# Dph7 Diphthine methyltransferase, Mus musculus

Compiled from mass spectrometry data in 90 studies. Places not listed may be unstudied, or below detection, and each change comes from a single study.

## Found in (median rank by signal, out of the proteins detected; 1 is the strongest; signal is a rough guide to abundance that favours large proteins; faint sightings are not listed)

  reticulocytes; rank 820 of 2500 (1 study)
  cortex; rank 2300 of 6700 (1 study)
  pluripotent stem cells; rank 3000 of 7000 (1 study)
  mast cells; rank 3000 of 6600 (1 study)
  kidney glomerulus; rank 3600 of 8800 (1 study)
  activated CD4+ T cells; rank 2700 of 4800 (1 study)
  Th17 cells; rank 3100 of 6000 (1 study)
  Hepa 1-6 cells; rank 3500 of 7800 (1 study)
  Th2 cells; rank 3400 of 7200 (2 studies, 3000 to 3900)
  naive CD4+ T cells; rank 2800 of 4500 (1 study)
  RAW264.7 cells; rank 3200 of 5700 (2 studies, 3000 to 3400)
  hippocampus; rank 3600 of 7200 (2 studies, 2300 to 5000)
  immortalized bone marrow-derived macrophages; rank 3400 of 6300 (1 study)
  thymus; rank 3900 of 8000 (1 study)
  pancreatic epithelial cells; rank 3200 of 5400 (1 study)
  podocytes; rank 3800 of 7400 (1 study)
  CD4+ T cells; rank 3700 of 7100 (6 studies, 3400 to 4900)
  midbrain; rank 3200 of 5100 (1 study)
  late 2-cell embryo; rank 3300 of 5200 (2 studies, 3200 to 3300)
  bone marrow-derived macrophages; rank 3800 of 7000 (2 studies, 3200 to 4500)
  IMG microglial cells; rank 4000 of 7700 (2 studies, 3700 to 4300)
  cultured hippocampal neurons; rank 3100 of 4400 (1 study)
  BV-2 cells; rank 3900 of 7100 (2 studies, 2700 to 5000)
  neuroblastoma tumor; rank 4200 of 8200 (2 studies, 2800 to 5600)
  blood progenitor cells; rank 4200 of 8300 (1 study)
  embryonic stem cells; rank 3600 of 5700 (5 studies, 2600 to 4600)
  head; rank 3700 of 5800 (1 study)
  activated B cells; rank 4300 of 7800 (2 studies, 4100 to 4500)
  small intestine; rank 3500 of 5200 (1 study)
  cytotoxic T cells; rank 4000 of 6800 (2 studies, 3700 to 4300)
  CD8+ T cells; rank 4200 of 7100 (7 studies, 2900 to 4600)
  embryo; rank 3700 of 5700 (1 study)
  T cells; rank 4400 of 7400 (1 study)
  pancreas; rank 4600 of 7900 (1 study)
  tenocytes; rank 4100 of 6200 (1 study)
  anterior presomitic mesoderm; rank 4500 of 7500 (1 study)
  striatum; rank 4300 of 7000 (2 studies, 3000 to 5700)
  posterior presomitic mesoderm; rank 4500 of 7400 (1 study)
  gonadal adipose tissue; rank 4200 of 6400 (1 study)
  lymph node T cells; rank 4500 of 7000 (1 study)
  spinal cord stem cell cultures; rank 4700 of 7700 (1 study)
  somites; rank 4600 of 7500 (1 study)
  ovary; rank 4800 of 7900 (1 study)
  B cells; rank 4600 of 7200 (2 studies, 4600 to 4700)
  retina; rank 4800 of 7700 (1 study)
  large intestine; rank 4800 of 7300 (1 study)
  B16-F10 cells; rank 4900 of 7400 (1 study)
  lung; rank 5100 of 8000 (4 studies, 4200 to 5900)
  spleen; rank 5200 of 8300 (5 studies, 2100 to 5800)
  bone marrow; rank 5000 of 7600 (2 studies, 4200 to 5700)
  brain; rank 5400 of 8300 (5 studies, 4900 to 6100)
  spinal cord macrophages; rank 5400 of 8400 (1 study)
  cerebral cortex; rank 5600 of 8600 (1 study)
  liver; rank 5700 of 8600 (3 studies, 3200 to 5900)
  glomeruli; rank 6200 of 9700 (1 study)
  thalamus; rank 5900 of 8800 (1 study)
  subcutaneous adipose tissue; rank 5900 of 8700 (1 study)
  visceral adipose tissue; rank 5900 of 8700 (1 study)
  primary neurons; rank 6400 of 9200 (1 study)

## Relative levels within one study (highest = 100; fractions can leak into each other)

  fractions of neural stem cells: cytosol 100, whole 45, nucleus 5

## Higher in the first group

  NP-40 soluble fraction of left ventricles of 14-17 week old mice; Rbm20 P635L knock-in vs wild type: 1.8× (n=6)
  immortalized adult-derived mouse microglial (IMG) cells; Kdm5b knockout pool vs wild type, both with 50 mM ethanol for 24 h: 1.6× (n=3)
  sorted male germ cells from mouse testis; early diplotene vs late pachytene spermatocytes: quantified only in Early diplotene (n=3)

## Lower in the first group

  kidney of C57BL/6J mice; 4 weeks vs 1 week of age: 1.6× (n=10)
  oocyte-like cells (mini-oocytes) induced in culture from mouse embryonic stem cells vs fully grown oocytes collected from ovaries of mice; 4F mini-oocytes (day 21) vs in vivo fully grown oocytes: 1.9× (n=3)
  oocyte-like cells (mini-oocytes) induced in culture from mouse embryonic stem cells vs fully grown oocytes collected from ovaries of mice; 8F mini-oocytes (day 21) vs in vivo fully grown oocytes: quantified only in In vivo oocytes (n=3)
  mouse RAW264.7 macrophage cell line; IFN-γ and LPS (24 h) vs untreated: 3.2× (n=3, technical repeats)
  sorted male germ cells from mouse testis; early pachytene vs zygotene spermatocytes: 1.5× (n=3)
  subcutaneous white adipose tissue of male C57BL/6J mice; cold (5 °C) vs thermoneutral (30 °C), 3 weeks: 1.5× (n=5)

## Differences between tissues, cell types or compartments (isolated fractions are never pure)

  mouse neural stem cells; nucleus vs whole cell input: 6.2× lower (n=4)
  mouse neural stem cells; nucleus vs cytosol: 14× lower (n=4)